# Myo-inositol transporter 2 (itr2), Schizosaccharomyces pombe

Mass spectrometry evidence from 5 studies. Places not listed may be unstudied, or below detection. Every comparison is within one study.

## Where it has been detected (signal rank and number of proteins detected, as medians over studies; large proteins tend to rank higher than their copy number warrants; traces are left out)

- cultured cells [no. 1000 of 2400 (2 studies, 810 to 1300)]

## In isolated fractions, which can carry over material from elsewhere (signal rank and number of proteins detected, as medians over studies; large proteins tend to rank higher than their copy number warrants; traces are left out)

- cultured cells, culture medium [no. 270 of 2800 (1 study)]

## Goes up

- fission yeast p41-nmt1:slp1 cells grown in EMM; thiamine (3 h, slp1 repression) vs no thiamine (3 h): 1.8× (n=4)
- fission yeast p41-nmt1:slp1 cells grown in EMM; thiamine (4 h, slp1 repression) vs 0 h: 2.1× (n=4)
- fission yeast p41-nmt1:slp1 cells grown in EMM; thiamine (5 h, slp1 repression) vs 0 h: 2.8× (n=4)
- fission yeast p41-nmt1:slp1 cells grown in EMM; thiamine (6 h, slp1 repression) vs 0 h: 3× (n=4)

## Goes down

- Schizosaccharomyces pombe whole-cell lysates; phosphate-free medium for 12 h vs before starvation: 1.8×
- Schizosaccharomyces pombe whole-cell lysates; phosphate-free medium for 24 h vs before starvation: 2.4×